Chaetomium thermophilum SSB1 (Ribosome-associated molecular chaperone SSB1)

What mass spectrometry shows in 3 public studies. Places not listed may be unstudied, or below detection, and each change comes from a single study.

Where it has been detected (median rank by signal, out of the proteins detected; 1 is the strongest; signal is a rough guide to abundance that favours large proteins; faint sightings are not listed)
mycelium	#53 of 3700 (1 study)
cultured cells	#90 of 5000 (1 study)

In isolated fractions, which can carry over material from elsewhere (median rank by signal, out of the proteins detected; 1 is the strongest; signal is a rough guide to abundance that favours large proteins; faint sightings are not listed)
cultured cells, high-molecular-weight SEC fractions	#17 of 3000 (1 study)